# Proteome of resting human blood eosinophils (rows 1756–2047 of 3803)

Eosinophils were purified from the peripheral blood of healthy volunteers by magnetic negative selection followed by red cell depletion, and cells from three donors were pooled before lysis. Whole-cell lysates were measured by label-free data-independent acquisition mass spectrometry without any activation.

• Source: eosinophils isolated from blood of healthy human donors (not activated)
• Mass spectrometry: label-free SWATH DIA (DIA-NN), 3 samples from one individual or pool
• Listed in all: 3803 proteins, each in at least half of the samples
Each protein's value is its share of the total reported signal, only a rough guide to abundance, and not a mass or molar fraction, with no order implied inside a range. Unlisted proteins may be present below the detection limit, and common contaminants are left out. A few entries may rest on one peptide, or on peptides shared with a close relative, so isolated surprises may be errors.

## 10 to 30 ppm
Gene	Name
ACOT11	Acyl-coenzyme A thioesterase 11
ACSF2	Medium-chain acyl-CoA ligase ACSF2, mitochondrial
ACSL3	Fatty acid CoA ligase Acsl3
ADK	Adenosine kinase
ADRM1	Proteasomal ubiquitin receptor ADRM1
AFM	Afamin
AGPAT2	1-acyl-sn-glycerol-3-phosphate acyltransferase beta
AHCYL1/AHCYL2	S-adenosylhomocysteine hydrolase-like protein 1
AIMP2	Aminoacyl tRNA synthase complex-interacting multifunctional protein 2
ALDH3A2	Aldehyde dehydrogenase family 3 member A2
ANKRD28/ANKRD44	Serine/threonine-protein phosphatase 6 regulatory ankyrin repeat subunit A
AP3B1	AP-3 complex subunit beta-1
APAF1	Apoptotic protease-activating factor 1
APCS	Serum amyloid P-component
APIP	Methylthioribulose-1-phosphate dehydratase
APOB	Apolipoprotein B-100
ARL6IP6	ADP-ribosylation factor-like protein 6-interacting protein 6
ARMT1	Damage-control phosphatase ARMT1
ATP11B	Phospholipid-transporting ATPase IF
ATP6AP1	V-type proton ATPase subunit S1
ATP6V0A2	V-type proton ATPase 116 kDa subunit a 2
AZGP1	Zinc-alpha-2-glycoprotein
BABAM1	BRISC and BRCA1-A complex member 1
BAZ1B	Tyrosine-protein kinase BAZ1B
BLOC1S1	Biogenesis of lysosome-related organelles complex 1 subunit 1
BLOC1S2	Biogenesis of lysosome-related organelles complex 1 subunit 2
BROX	BRO1 domain-containing protein BROX
BTF3L4	Transcription factor BTF3 homolog 4
BUD31	Protein BUD31 homolog
C9	Complement component C9
CARS1	Cysteine--tRNA ligase, cytoplasmic
CAST	Calpastatin
CBLB	E3 ubiquitin-protein ligase CBL-B
CBX1	Chromobox protein homolog 1
CBX5	Chromobox protein homolog 5
CD300LF	CMRF35-like molecule 1
CDK11B/CDK11A	Cyclin-dependent kinase 11B
CELF1	CUGBP Elav-like family member 1
CFD	Complement factor D
CHCHD3	MICOS complex subunit MIC19
CHL1	Neural cell adhesion molecule L1-like protein
CHMP2B	Charged multivesicular body protein 2b
CHMP6	Charged multivesicular body protein 6
CKAP4	Cytoskeleton-associated protein 4
CMPK2	UMP-CMP kinase 2, mitochondrial
CNP	2',3'-cyclic-nucleotide 3'-phosphodiesterase
CNPY2	Protein canopy homolog 2
COPG2	Coatomer subunit gamma-2
COPS2	COP9 signalosome complex subunit 2
COPS8	COP9 signalosome complex subunit 8
CPQ	Carboxypeptidase Q
CPVL	Probable serine carboxypeptidase CPVL
CREB1	Cyclic AMP-responsive element-binding protein 1
CTBP1	C-terminal-binding protein 1
CTNNBL1	Beta-catenin-like protein 1
CTPS1	CTP synthase 1
CXorf38	Uncharacterized protein CXorf38
CYBRD1	Plasma membrane ascorbate-dependent reductase CYBRD1
CYP4F3	Cytochrome P450 4F3
DAGLB	Diacylglycerol lipase-beta
DCPS	m7GpppX diphosphatase
DCTN4	Dynactin subunit 4
DCTN5	Dynactin subunit 5
DCUN1D1	DCN1-like protein 1
DDAH2	Putative hydrolase DDAH2
DDX23	Probable ATP-dependent RNA helicase DDX23
DDX50/DDX21	ATP-dependent RNA helicase DDX50
DENND10P1/DENND10	Putative DENN domain-containing protein 10 B
DERPC	Decreased expression in renal and prostate cancer protein
DGKZ	Diacylglycerol kinase zeta
DIAPH2	Protein diaphanous homolog 2
DIS3	Exosome complex exonuclease RRP44
DKC1	H/ACA ribonucleoprotein complex subunit DKC1
DLAT	Dihydrolipoyllysine-residue acetyltransferase component of pyruvate dehydrogenase complex, mitochondrial
DNM3	Dynamin-3
DUSP23	Dual specificity protein phosphatase 23
DZIP3	E3 ubiquitin-protein ligase DZIP3
EIF2B1	Translation initiation factor eIF2B subunit alpha
EIF2S2	Eukaryotic translation initiation factor 2 subunit 2
EIF2S3	Eukaryotic translation initiation factor 2 subunit 3
EIF3K	Eukaryotic translation initiation factor 3 subunit K
EIF3L	Eukaryotic translation initiation factor 3 subunit L
EIF4A2	Eukaryotic initiation factor 4A-II
EPS15	Epidermal growth factor receptor substrate 15
ETF1	Eukaryotic peptide chain release factor subunit 1
EVL	Ena/VASP-like protein
EXOC3	Exocyst complex component 3
FAM149A	Protein FAM149A
FARSB	Phenylalanine--tRNA ligase beta subunit
FN1	Fibronectin
FN3KRP	Ketosamine-3-kinase
GABARAP/GABARAPL1	Gamma-aminobutyric acid receptor-associated protein
GABPA	GA-binding protein alpha chain
GAK	Cyclin-G-associated kinase
GALC	Galactocerebrosidase
GALT	Galactose-1-phosphate uridylyltransferase
GAPT	Protein GAPT
GCLC	Glutamate--cysteine ligase catalytic subunit
GMDS	GDP-mannose 4,6 dehydratase
GMPR2	GMP reductase 2
GMPS	GMP synthase [glutamine-hydrolyzing]
GNB4	Guanine nucleotide-binding protein subunit beta-4
GORASP2	Golgi reassembly-stacking protein 2
GRK6	G protein-coupled receptor kinase 6
GSTM2/GSTM4	Glutathione S-transferase Mu 2
GTF2B	Transcription initiation factor IIB
GTF2F2	General transcription factor IIF subunit 2
GTF2I	General transcription factor II-I
GUK1	Guanylate kinase
HDGFL2	Hepatoma-derived growth factor-related protein 2
HLA-E	HLA class I histocompatibility antigen, alpha chain E
HLA-F	HLA class I histocompatibility antigen, alpha chain F
HM13	Signal peptide peptidase
HPCAL1	Hippocalcin-like protein 1
HS1BP3	HCLS1-binding protein 3
HTATSF1	17S U2 SnRNP complex component HTATSF1
IDUA	Alpha-L-iduronidase
IL1RAP	Interleukin-1 receptor accessory protein
INPP1	Inositol polyphosphate 1-phosphatase
INTS7	Integrator complex subunit 7
IRAK4	Interleukin-1 receptor-associated kinase 4
ITGA5	Integrin alpha-5
ITPRIP	Inositol 1,4,5-trisphosphate receptor-interacting protein
LEMD3	Inner nuclear membrane protein Man1
LGALS9	Galectin-9
LIG3	DNA ligase 3
LNPK	Endoplasmic reticulum junction formation protein lunapark
LRRC57	Leucine-rich repeat-containing protein 57
LXN	Latexin
LZIC	Protein LZIC
MAP4	Microtubule-associated protein 4
MCM3	DNA replication licensing factor MCM3
MCM4	DNA replication licensing factor MCM4
MCM7	DNA replication licensing factor MCM7
MFSD10	Major facilitator superfamily domain-containing protein 10
MLEC	Malectin
MTCH2	Mitochondrial carrier homolog 2
MYBBP1A	Myb-binding protein 1A
MZB1	Marginal zone B- and B1-cell-specific protein
NAGA	Alpha-N-acetylgalactosaminidase
NAT10	RNA cytidine acetyltransferase
NCBP1	Nuclear cap-binding protein subunit 1
NDUFS1	NADH-ubiquinone oxidoreductase 75 kDa subunit, mitochondrial
NDUFV2	NADH dehydrogenase [ubiquinone] flavoprotein 2, mitochondrial
NECAP2	Adaptin ear-binding coat-associated protein 2
NEK9	Serine/threonine-protein kinase Nek9
NFATC2	Nuclear factor of activated T-cells, cytoplasmic 2
NFYB	Nuclear transcription factor Y subunit beta
NHP2	H/ACA ribonucleoprotein complex subunit 2
NIF3L1	NIF3-like protein 1
NIPSNAP2	Protein NipSnap homolog 2
NIT2	Omega-amidase NIT2
NMI	N-myc-interactor
NRF1	Nuclear respiratory factor 1
NUBP2	Cytosolic Fe-S cluster assembly factor NUBP2
NUP62	Nuclear pore glycoprotein p62
OPA1	Dynamin-like GTPase OPA1, mitochondrial
OSGEP	tRNA N6-adenosine threonylcarbamoyltransferase
PAK1IP1	p21-activated protein kinase-interacting protein 1
PCBD1	Pterin-4-alpha-carbinolamine dehydratase
PCYOX1	Prenylcysteine oxidase 1
PDCD11	Protein RRP5 homolog
PDS5B	Sister chromatid cohesion protein PDS5 homolog B
PDXP	Chronophin
PF4/PF4V1	Platelet factor 4
PFAS	Phosphoribosylformylglycinamidine synthase
PFDN4	Prefoldin subunit 4
PFDN5	Prefoldin subunit 5
PFDN6	Prefoldin subunit 6
PGRMC1	Membrane-associated progesterone receptor component 1
PHKA2	Phosphorylase b kinase regulatory subunit alpha, liver isoform
PHOSPHO1	Phosphoethanolamine/phosphocholine phosphatase
PIK3R2/PIK3R1	Phosphatidylinositol 3-kinase regulatory subunit beta
PIK3R6	Phosphoinositide 3-kinase regulatory subunit 6
PITHD1	PITH domain-containing protein 1
PITPNB	Phosphatidylinositol transfer protein beta isoform
POMP	Proteasome maturation protein
PPAT	Amidophosphoribosyltransferase
PPID	Peptidyl-prolyl cis-trans isomerase D
PPIG	Peptidyl-prolyl cis-trans isomerase G
PPIP5K2	Inositol hexakisphosphate and diphosphoinositol-pentakisphosphate kinase 2
PPM1F	Protein phosphatase 1F
PPP1R9B	Neurabin-2
PPP2R5A	Serine/threonine-protein phosphatase 2A 56 kDa regulatory subunit alpha isoform
PPT1	Palmitoyl-protein thioesterase 1
PQBP1	Polyglutamine-binding protein 1
PRAM1	PML-RARA-regulated adapter molecule 1
PRMT1	Protein arginine N-methyltransferase 1
PRPF31	U4/U6 small nuclear ribonucleoprotein Prp31
PRPF6	Pre-mRNA-processing factor 6
PRPSAP1	Phosphoribosyl pyrophosphate synthase-associated protein 1
PRSS57	Serine protease 57
PSD4	PH and SEC7 domain-containing protein 4
PSIP1	PC4 and SFRS1-interacting protein
PSPC1	Paraspeckle component 1
PTGDR2	Prostaglandin D2 receptor 2
PTRHD1	Putative peptidyl-tRNA hydrolase PTRHD1
PTTG1IP	Pituitary tumor-transforming gene 1 protein-interacting protein
QARS1	Glutamine--tRNA ligase
QKI	KH domain-containing RNA-binding protein QKI
QNG1	Queuosine 5'-phosphate N-glycosylase/hydrolase
RAB24	Ras-related protein Rab-24
RAB33A/RAB33B	Ras-related protein Rab-33A
RABL6	Rab-like protein 6
RAF1/ARAF	RAF proto-oncogene serine/threonine-protein kinase
RANBP3	Ran-binding protein 3
RASSF5	Ras association domain-containing protein 5
RBM12	RNA-binding protein 12
RBM25	RNA-binding protein 25
RBM4	RNA-binding protein 4
RDX	Radixin
RGS18	Regulator of G-protein signaling 18
RIPOR2	Rho family-interacting cell polarization regulator 2
RNF13	E3 ubiquitin-protein ligase RNF13
RNF130	E3 ubiquitin-protein ligase RNF130
RNF31	E3 ubiquitin-protein ligase RNF31
ROCK2	Rho-associated protein kinase 2
RPL18A	Large ribosomal subunit protein eL20
RPL21	Large ribosomal subunit protein eL21
RPL28	Large ribosomal subunit protein eL28
RPS15	Small ribosomal subunit protein uS19
RPS29	Small ribosomal subunit protein uS14
RPS6KA2/RPS6KA1	Ribosomal protein S6 kinase alpha-2
RRBP1	Ribosome-binding protein 1
RTCA	RNA 3'-terminal phosphate cyclase
SART3	Spliceosome associated factor 3, U4/U6 recycling protein
SCYL2	SCY1-like protein 2
SEC24C	Protein transport protein Sec24C
SEMA4A	Semaphorin-4A
SH3GLB2	Endophilin-B2
SKIC8	Superkiller complex protein 8
SLC12A6	Solute carrier family 12 member 6
SLC16A3	Monocarboxylate transporter 4
SLC25A11	Mitochondrial 2-oxoglutarate/malate carrier protein
SLC29A1	Equilibrative nucleoside transporter 1
SLC35A4	SLC35A4 upstream open reading frame protein
SLC44A1	Choline transporter-like protein 1
SMAD2	Mothers against decapentaplegic homolog 2
SMARCC2	SWI/SNF complex subunit SMARCC2
SMCHD1	Structural maintenance of chromosomes flexible hinge domain-containing protein 1
SMN1	Survival motor neuron protein
SNRPB2/SNRPA	U2 small nuclear ribonucleoprotein B''
SNTB1	Beta-1-syntrophin
SNX12	Sorting nexin-12
SNX6/SNX5	Sorting nexin-6
SRRM1	Serine/arginine repetitive matrix protein 1
STAG2	Cohesin subunit SA-2
STAT3	Signal transducer and activator of transcription 3
STAU2	Double-stranded RNA-binding protein Staufen homolog 2
STIM1	Stromal interaction molecule 1
STX11	Syntaxin-11
STX12	Syntaxin-12
STX4	Syntaxin-4
SUPT16H	FACT complex subunit SPT16
TAOK3	Serine/threonine-protein kinase TAO3
TBXAS1	Thromboxane-A synthase
TCERG1	Transcription elongation regulator 1
TCIRG1	V-type proton ATPase 116 kDa subunit a 3
TGFB1	Transforming growth factor beta-1 proprotein
THOP1	Thimet oligopeptidase
TIMM44	Mitochondrial import inner membrane translocase subunit TIM44
TIPRL	TIP41-like protein
TM9SF2	Transmembrane 9 superfamily member 2
TMEM154	Transmembrane protein 154
TMEM205	Transmembrane protein 205
TMX3	Protein disulfide-isomerase TMX3
TOM1	Target of Myb1 membrane trafficking protein
TOR4A	Torsin-4A
TP53I3	Quinone oxidoreductase PIG3
TP53RK	EKC/KEOPS complex subunit TP53RK
TRADD	Tumor necrosis factor receptor type 1-associated DEATH domain protein
TRAF3IP3	TRAF3-interacting JNK-activating modulator
TRAPPC9	Trafficking protein particle complex subunit 9
TRIM25	E3 ubiquitin/ISG15 ligase TRIM25
TRNT1	CCA tRNA nucleotidyltransferase 1, mitochondrial
TSG101	Tumor susceptibility gene 101 protein
TUBG1	Tubulin gamma-1 chain
TYROBP	TYRO protein tyrosine kinase-binding protein
UBA3	NEDD8-activating enzyme E1 catalytic subunit
UBA5	Ubiquitin-like modifier-activating enzyme 5
UCHL5	Ubiquitin carboxyl-terminal hydrolase isozyme L5
UQCRB	Cytochrome b-c1 complex subunit 7
UQCRH	Cytochrome b-c1 complex subunit 6, mitochondrial
USP39	Ubiquitin carboxyl-terminal hydrolase 39
USP9X	Ubiquitin carboxyl-terminal hydrolase 9X
VPS16	Vacuolar protein sorting-associated protein 16 homolog
VPS28	Vacuolar protein sorting-associated protein 28 homolog
VPS33A	Vacuolar protein sorting-associated protein 33A
VRK3	Serine/threonine-protein kinase VRK3
XRCC1	DNA repair protein XRCC1
XRN2	5'-3' exoribonuclease 2
ZC3HAV1	Zinc finger CCCH-type antiviral protein 1